== Chaetomium thermophilum CTHT_0006350 (Pyruvate dehydrogenase E1 component subunit beta, mitochondrial) ==

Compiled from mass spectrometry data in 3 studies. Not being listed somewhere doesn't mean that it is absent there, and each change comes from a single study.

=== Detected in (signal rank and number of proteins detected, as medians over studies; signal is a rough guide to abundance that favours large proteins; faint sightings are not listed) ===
- cultured cells — no. 160 of 5000 (1 study)
- mycelium — no. 500 of 3700 (1 study)

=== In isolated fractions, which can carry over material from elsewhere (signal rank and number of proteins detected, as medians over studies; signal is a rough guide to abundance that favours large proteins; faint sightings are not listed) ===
- cultured cells, high-molecular-weight SEC fractions — no. 340 of 3000 (1 study)